Rab GDP dissociation inhibitor (GDI2), Chlorocebus sabaeus [A0A0D9RMH4]

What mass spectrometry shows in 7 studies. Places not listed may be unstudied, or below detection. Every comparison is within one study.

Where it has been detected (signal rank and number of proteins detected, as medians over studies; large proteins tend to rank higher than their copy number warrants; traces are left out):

  Vero E6 cells — rank 93 of 5100 (2 studies, 83 to 100)
  Vero E6 cells (Chlorocebus sabaeus with Severe acute respiratory syndrome coronavirus 2) — rank 150 of 2900 (6 studies, 91 to 220)
  COS-7 cells — rank 300 of 7900 (1 study)